TIMP1, Metalloproteinase inhibitor 1 in Canis lupus

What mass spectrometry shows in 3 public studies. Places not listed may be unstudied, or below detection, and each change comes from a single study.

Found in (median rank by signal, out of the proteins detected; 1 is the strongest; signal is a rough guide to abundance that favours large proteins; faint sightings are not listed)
- cerebrospinal fluid; rank 190 of 1000 (1 study)
- mammary tumor; rank 990 of 2000 (1 study)
- endothelial colony-forming cells; rank 4000 of 7200 (1 study)

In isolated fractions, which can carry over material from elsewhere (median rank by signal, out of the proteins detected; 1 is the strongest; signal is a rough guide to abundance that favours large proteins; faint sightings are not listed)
- cerebrospinal fluid, depleted of abundant proteins; rank 160 of 1100 (1 study)

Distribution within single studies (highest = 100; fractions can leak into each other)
- fractions of cerebrospinal fluid: depleted of abundant proteins 100, whole 71, extracellular vesicles 17, SEC fraction 4 4, down to SEC fraction 5 2

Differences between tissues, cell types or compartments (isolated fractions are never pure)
- pooled cerebrospinal fluid from dogs | SEC fraction 3 (EV-enriched) vs intact CSF | 3.4× lower (n=3)
- pooled cerebrospinal fluid from dogs | SEC fraction 3 vs SEC fraction 5 | 6.7× higher (n=3)